**MGDG 18:2_18:2**

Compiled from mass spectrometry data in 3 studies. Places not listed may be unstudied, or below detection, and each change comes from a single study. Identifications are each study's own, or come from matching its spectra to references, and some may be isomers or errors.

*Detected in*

- aerial parts (Arabidopsis thaliana)  1 study
- shoot (Arabidopsis thaliana)  1 study
- stool (Homo sapiens)  1 study
- feces (Mus musculus)  1 study
- aerial parts (Oryza sativa)  1 study
- aerial parts (Solanum melongena)  1 study

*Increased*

- upper-ground parts of 17-day-old Arabidopsis thaliana Col-0 plants grown on agar plates | heat stress (38 °C, 1 day) vs control (22 °C) | 3.6-fold (n=3)